Title: CHLRE_09g396100v5 Pherophorin domain-containing protein, Chlamydomonas reinhardtii

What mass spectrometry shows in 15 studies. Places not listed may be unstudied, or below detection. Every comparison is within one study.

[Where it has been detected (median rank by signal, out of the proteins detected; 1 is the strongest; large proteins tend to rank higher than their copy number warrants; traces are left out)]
cultured cells [no. 450 of 1900 (11 studies, middle half 320 to 710)]

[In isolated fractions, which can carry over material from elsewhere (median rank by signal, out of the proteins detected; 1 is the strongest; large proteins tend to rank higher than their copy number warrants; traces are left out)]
cultured cells, thylakoids [no. 120 of 2200 (1 study)]
cultured cells, extracellular vesicles [no. 100 of 1400 (1 study)]
culture medium [no. 120 of 450 (1 study)]
cultured cells, membranes [no. 260 of 1800 (1 study)]